Polar metabolites in suspended particles from surface water of a cyclonic eddy, North Pacific Subtropical Gyre

Seawater from 25 m inside a cyclonic eddy of the North Pacific Subtropical Gyre was filtered onto 0.2 µm filters to capture the particulate matter, mostly microbial cells. Polar metabolites were extracted and measured by targeted HILIC LC-MS in positive mode against authentic standards. Cyclonic eddies lower sea level and lift nutrient-rich deep water toward the light, which shifts the plankton community.

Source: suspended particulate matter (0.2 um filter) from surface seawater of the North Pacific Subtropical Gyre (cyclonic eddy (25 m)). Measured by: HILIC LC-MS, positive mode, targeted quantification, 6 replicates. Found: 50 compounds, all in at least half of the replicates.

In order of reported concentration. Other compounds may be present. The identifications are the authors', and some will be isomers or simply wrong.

* Glycine
* Trimethylamine N-oxide
* Betaine
* Glutamic acid
* Guanine
* Glutamine
* Aspartic acid
* Dimethylsulfoniopropionate
* Arginine
* Hydroxyisoleucine
* Leucine
* Isoleucine
* beta-Alaninebetaine
* Dimethylsulfonioacetate
* Lysine
* Tyrosine
* Homarine
* beta-Alanine
* Trigonelline
* Alanine
* 2-O-alpha-D-Glucosylglycerol
* Threonine
* Glycerophosphocholine
* Asparagine
* Citrulline
* Sarcosine
* (3-Carboxypropyl)trimethylammonium
* Isoglutamic acid
* Carnitine
* Adenosine
* 4-Aminopentanoic acid
* Turicine
* Adenine
* Proline betaine
* Hypoxanthine
* Ectoine
* Nicotinic acid
* Methionine
* Cytidine
* Creatine
* Guanosine
* Methionine sulfoxide
* Arsenobetaine
* Acetylcholine
* N-Acetylmannosamine
* N6-Acetyllysine
* N6,N6,N6-Trimethyllysine
* Deoxyadenosine
* 5-Hydroxyectoine
* N6-Methyladenine

Besides amino acids such as glycine and glutamate, the top of the list holds small compatible solutes that marine phytoplankton and bacteria use to balance salt stress: glycine betaine, trimethylamine N-oxide and dimethylsulfoniopropionate. Guanine is also prominent, consistent with reports of abundant particulate guanine in the open ocean.